Clint1 (Clathrin interactor 1), Mus musculus (entries 1 to 201 of 403)

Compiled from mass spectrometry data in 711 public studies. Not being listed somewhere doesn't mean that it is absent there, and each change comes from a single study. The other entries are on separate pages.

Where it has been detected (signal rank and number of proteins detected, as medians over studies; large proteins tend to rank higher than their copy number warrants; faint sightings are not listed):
  bone marrow inflammatory monocytes | rank 420 of 6700 (1 study)
  mast cells | rank 460 of 6600 (1 study)
  colon epithelium (Mus musculus with Citrobacter rodentium) | rank 570 of 6300 (1 study)
  blood basophils | rank 440 of 3700 (1 study)
  lung adenocarcinoma cells | rank 550 of 5500 (1 study)
  MH22a cells | rank 650 of 6300 (1 study)
  peritoneal macrophages | rank 700 of 6800 (1 study)
  intestine | rank 750 of 7600 (3 studies, 320 to 1000)
  proximal colon | rank 690 of 5900 (1 study)
  pancreatic cancer organoids | rank 640 of 5100 (1 study)
  peritoneal exudate cells | rank 620 of 4700 (1 study)
  dorsal root ganglion macrophages | rank 390 of 1900 (1 study)
  Th2 cells | rank 780 of 7200 (2 studies, 740 to 800)
  blood progenitor cells | rank 840 of 8300 (1 study)
  distal colon | rank 730 of 6000 (1 study)
  cultured microglia | rank 790 of 7000 (1 study)
  leukemia stem cells | rank 740 of 6100 (2 studies, 510 to 980)
  late 1-cell embryo | rank 690 of 5200 (2 studies, 200 to 1200)
  LM3 cells | rank 730 of 5800 (1 study)
  pancreatic epithelial cells | rank 710 of 5400 (1 study)
  mini-oocytes | rank 760 of 6000 (1 study)
  femur | rank 780 of 6200 (1 study)
  hepatoma cells | rank 920 of 8600 (1 study)
  large intestine | rank 850 of 7300 (1 study)
  AML cells | rank 750 of 5600 (1 study)
  late 2-cell embryo | rank 730 of 5200 (2 studies, 210 to 1300)
  kidney tubules | rank 790 of 6100 (2 studies, 780 to 800)
  spleen B cells | rank 780 of 5900 (2 studies, 760 to 810)
  pancreatic islets | rank 780 of 5700 (6 studies, 460 to 1700)
  spinal cord neural stem cells | rank 760 of 5400 (1 study)
  microglia | rank 780 of 5600 (10 studies, middle half 720 to 1100)
  spinal cord macrophages | rank 980 of 8400 (1 study)
  pelvis | rank 840 of 6100 (1 study)
  small cell lung cancer cells | rank 820 of 5700 (1 study)
  liver sinusoidal endothelial cells | rank 880 of 6500 (1 study)
  forearm bone | rank 880 of 6400 (1 study)
  B cells | rank 860 of 6000 (3 studies, 580 to 2300)
  colon epithelial cells | rank 770 of 4700 (5 studies, 540 to 1100)
  splenic red pulp macrophages | rank 900 of 6400 (1 study)
  lineage-negative bone marrow cells | rank 720 of 4000 (1 study)
  lymph node T cells | rank 960 of 7000 (1 study)
  ileum | rank 900 of 6100 (1 study)
  B16 cells | rank 870 of 5600 (1 study)
  sublingual gland | rank 720 of 3900 (1 study)
  bone marrow monocytes | rank 750 of 4100 (1 study)
  morula | rank 790 of 4300 (2 studies, 290 to 1300)
  BV-2 cells | rank 940 of 6000 (5 studies, 610 to 1200)
  4-cell embryo | rank 730 of 3600 (2 studies, 220 to 1200)
  skin fibroblasts | rank 890 of 5400 (1 study)
  activated splenocytes | rank 880 of 5000 (1 study)
  Neuro-2a cells | rank 1000 of 6900 (3 studies, 700 to 1900)
  cortical thymic epithelial cells | rank 670 of 2900 (1 study)
  RIL-175 cells | rank 550 of 1900 (1 study)
  abscess interface (Mus musculus with Staphylococcus aureus) | rank 590 of 2200 (1 study)
  podocytes | rank 930 of 5500 (2 studies, 840 to 1000)
  RAW264.7 cells (Mus musculus with Streptococcus suis) | rank 670 of 2800 (1 study)
  small intestine epithelium | rank 830 of 4200 (2 studies, 570 to 1100)
  kidney glomerulus | rank 1200 of 8800 (1 study)
  bone marrow pro/pre-B cells | rank 830 of 4200 (1 study)
  kidney cortex | rank 550 of 1800 (1 study)
  glomerular endothelial cells | rank 820 of 4000 (1 study)
  8-cell embryo | rank 810 of 3900 (2 studies, 270 to 1400)
  T cells | rank 1000 of 6100 (3 studies, 970 to 1500)
  forebrain | rank 1100 of 7600 (1 study)
  pancreas | rank 1100 of 7000 (3 studies, 1000 to 1300)
  intestinal organoids | rank 900 of 4600 (3 studies, 840 to 1500)
  thymus | rank 1200 of 7800 (3 studies, 860 to 1200)
  posterior presomitic mesoderm | rank 1200 of 7400 (1 study)
  epididymal white adipose tissue | rank 1000 of 5500 (4 studies, 810 to 2100)
  tenocytes | rank 1100 of 6200 (1 study)
  bone marrow neutrophils | rank 870 of 4000 (3 studies, 840 to 1100)
  glomeruli | rank 1400 of 9700 (1 study)
  lung tumor-derived cells | rank 590 of 1800 (1 study)
  IMG microglial cells | rank 1200 of 7700 (2 studies, 990 to 1500)
  cecum | rank 900 of 4200 (1 study)
  Th17 cells | rank 940 of 4600 (2 studies, 400 to 1500)
  frontal cortex | rank 1000 of 5400 (2 studies)
  small intestine | rank 1100 of 6000 (2 studies, 670 to 1500)
  kidney abscess (Mus musculus with Staphylococcus aureus) | rank 640 of 2100 (1 study)
  anterior presomitic mesoderm | rank 1200 of 7500 (1 study)
  Ba/F3 cells | rank 990 of 4900 (3 studies, 400 to 1100)
  liver endothelial cells | rank 900 of 4100 (1 study)
  peritoneal mast cells | rank 970 of 4700 (1 study)
  C2C12 cells | rank 1200 of 7200 (1 study)
  pericytes | rank 1000 of 5000 (1 study)
  lung fibroblasts | rank 1200 of 7100 (1 study)
  spleen T cells | rank 830 of 3300 (1 study)
  paw skin | rank 1200 of 6900 (2 studies, 1100 to 1300)
  intestinal crypts | rank 890 of 3800 (2 studies, 560 to 1200)
  CD4+ T cells | rank 1200 of 6600 (8 studies, middle half 960 to 1300)
  cardiac endothelial cells | rank 680 of 2100 (1 study)
  cardiac outflow tract | rank 1200 of 6200 (1 study)
  somites | rank 1300 of 7500 (1 study)
  BMA3.1A7 cells | rank 1100 of 5500 (1 study)
  MutuDC cells | rank 1200 of 6400 (1 study)
  cancer-associated fibroblasts | rank 1100 of 5500 (1 study)
  renal proximal tubule cells | rank 680 of 2000 (1 study)
  CD8+ T cells | rank 1200 of 6500 (15 studies, middle half 1100 to 1400)
  NIH-3T3 cells | rank 1100 of 4900 (7 studies, 780 to 1400)
  E0771 cells | rank 1200 of 6000 (1 study)
  submandibular gland | rank 940 of 3900 (1 study)
  bone marrow | rank 1200 of 6200 (3 studies, 800 to 1300)
  macrophages | rank 1100 of 5500 (2 studies)
  natural killer cells | rank 1000 of 4600 (1 study)
  γδT17 cells | rank 1200 of 6100 (1 study)
  spleen | rank 1200 of 6300 (12 studies, middle half 970 to 1500)
  colon (Mus musculus with Citrobacter rodentium) | rank 1100 of 4700 (1 study)
  B16-F10 cells | rank 1400 of 7400 (1 study)
  prostate | rank 870 of 3100 (2 studies, 770 to 980)
  kidney | rank 1100 of 5100 (25 studies, middle half 800 to 1400)
  stomach | rank 1400 of 7700 (3 studies, 1100 to 2000)
  neocortex | rank 1100 of 5100 (1 study)
  activated B cells | rank 1400 of 7800 (2 studies)
  colonic mucus | rank 620 of 1500 (1 study)
  inhibitory forebrain neurons | rank 990 of 3800 (1 study)
  intestinal epithelial cells | rank 1400 of 7300 (1 study)
  embryo head | rank 1400 of 7400 (1 study)
  pancreatic cancer cells | rank 1400 of 7100 (1 study)
  diaphragm | rank 1300 of 6100 (1 study)
  Paneth cells | rank 1100 of 4600 (1 study)
  brain endothelial cells | rank 1100 of 4300 (5 studies, 390 to 1200)
  oocytes and preimplantation embryos | rank 840 of 2600 (1 study)
  Hoxb8-FL cells | rank 840 of 2600 (1 study)
  LLC cells | rank 1200 of 5500 (1 study)
  RAW264.7 cells | rank 1200 of 5100 (4 studies, 130 to 1200)
  Paneth cells (Mus musculus with Salmonella enterica) | rank 1100 of 4600 (1 study)
  right atrium | rank 1300 of 5500 (2 studies, 1200 to 1300)
  fibroblasts | rank 1400 of 6400 (2 studies, 1100 to 1600)
  pre-B cells | rank 930 of 3000 (2 studies, 880 to 970)
  blood myeloid cells | rank 1300 of 6000 (1 study)
  embryonic cerebral cortex | rank 1300 of 6200 (2 studies, 1300 to 1400)
  lung | rank 1200 of 5000 (21 studies, middle half 1100 to 1400)
  lung neutrophils | rank 1100 of 4000 (2 studies, 840 to 1300)
  ovary | rank 1400 of 6900 (2 studies)
  Hoxb8-derived macrophages | rank 1200 of 5100 (2 studies, 1200 to 1300)
  MIN6 cells | rank 1300 of 5600 (2 studies, 1000 to 1600)
  colon | rank 1000 of 3400 (11 studies, middle half 960 to 1300)
  full-grown oocytes | rank 990 of 3200 (2 studies, 910 to 1100)
  iKras PDAC cells | rank 1300 of 5100 (1 study)
  AML12 cells | rank 1100 of 4100 (3 studies, 630 to 1600)
  hematopoietic progenitor cells | rank 1400 of 6600 (1 study)
  colon absorptive progenitor cells | rank 720 of 1600 (1 study)
  kidney (Mus musculus with Mouse kidney parvovirus) | rank 820 of 2100 (1 study)
  gonadal adipose tissue | rank 1400 of 6400 (1 study)
  colon enterocytes | rank 700 of 1500 (1 study)
  MPC3 cells | rank 910 of 2500 (1 study)
  primary hepatocytes | rank 1300 of 4900 (2 studies, 630 to 1900)
  immortalized bone marrow-derived macrophages | rank 1200 of 4400 (5 studies, 380 to 1300)
  EpH4 cells | rank 770 of 1800 (1 study)
  marginal zone B cells | rank 1300 of 4900 (1 study)
  splenic marginal zone B cells | rank 1300 of 4900 (1 study)
  embryonic fibroblasts | rank 1300 of 5000 (25 studies, middle half 1100 to 1400)
  MII oocytes | rank 1300 of 5200 (3 studies, 190 to 1600)
  mammary tumor cells | rank 970 of 2800 (2 studies, 760 to 1200)
  jejunum | rank 1200 of 4500 (4 studies, 580 to 2400)
  glomerulus | rank 1200 of 4200 (5 studies, 750 to 2100)
  left atrium | rank 1400 of 5300 (2 studies, 1300 to 1400)
  tail tendon | rank 900 of 2300 (1 study)
  naive CD8+ T cells | rank 1300 of 4700 (2 studies, 960 to 1600)
  J774A.1 cells | rank 1400 of 5900 (1 study)
  mesangial cells | rank 1100 of 3500 (1 study)
  lung tumor | rank 1300 of 5000 (2 studies, 1200 to 1500)
  neural progenitor cells | rank 1300 of 4600 (2 studies, 1200 to 1300)
  bone marrow-derived macrophages | rank 1200 of 4300 (12 studies, middle half 990 to 1300)
  subcutaneous white adipose tissue | rank 1500 of 6100 (3 studies, 1400 to 2000)
  preCFU-E bone marrow progenitors | rank 1300 of 4400 (1 study)
  gonadal white adipocytes | rank 1700 of 7600 (1 study)
  synovial fluid cells | rank 1100 of 3100 (1 study)
  neuroblastoma tumor | rank 1700 of 8200 (2 studies, 1700 to 1800)
  hepatocytes | rank 1400 of 5300 (4 studies, 260 to 1800)
  gastric epithelial cells | rank 1300 of 4400 (1 study)
  T-cell blasts | rank 1200 of 4100 (1 study)
  Pfa1 cells | rank 1200 of 4100 (1 study)
  cytotoxic T cells | rank 1600 of 6600 (5 studies, 1300 to 1700)
  olfactory bulb | rank 1300 of 4800 (2 studies, 1000 to 1600)
  spermatogonia | rank 1500 of 5900 (2 studies, 1400 to 1600)
  forebrain excitatory neurons | rank 1300 of 4700 (1 study)
  midbrain | rank 1400 of 5100 (1 study)
  Hoxb8-derived neutrophils | rank 1200 of 3900 (1 study)
  liver | rank 1400 of 4800 (84 studies, middle half 1100 to 1700)
  calvaria | rank 1300 of 4600 (1 study)
  Pfa1 embryonic fibroblasts | rank 860 of 1900 (1 study)
  ML-1 cells | rank 1600 of 7000 (1 study)
  preMegE bone marrow progenitors | rank 1300 of 4200 (1 study)
  osteoclasts | rank 1200 of 3400 (1 study)
  CLU177 cells | rank 1300 of 4100 (1 study)
  prefrontal cortex | rank 1500 of 5600 (4 studies, 1300 to 2000)
  preosteoclasts | rank 1500 of 5600 (1 study)
  bEnd.3 cells | rank 1400 of 5300 (2 studies, 1100 to 1800)
  cerebral microvessels | rank 950 of 2300 (1 study)
  spermatocytes | rank 1700 of 7000 (1 study)
  MEF cells | rank 1400 of 5100 (1 study)
  thoracic aorta | rank 1800 of 7900 (1 study)
  retinal progenitor cells | rank 1400 of 4700 (1 study)
  Renca cells | rank 620 of 920 (1 study)
  NCU10K cells | rank 1200 of 3600 (1 study)
  lung endothelial cells | rank 610 of 900 (1 study)
  head | rank 1500 of 5800 (1 study)
  hematopoietic stem cells | rank 800 of 1500 (3 studies, 740 to 1200)
  right ventricle | rank 1400 of 4900 (3 studies, 1400 to 2000)
  primary myoblasts | rank 1500 of 5000 (2 studies, 1200 to 1800)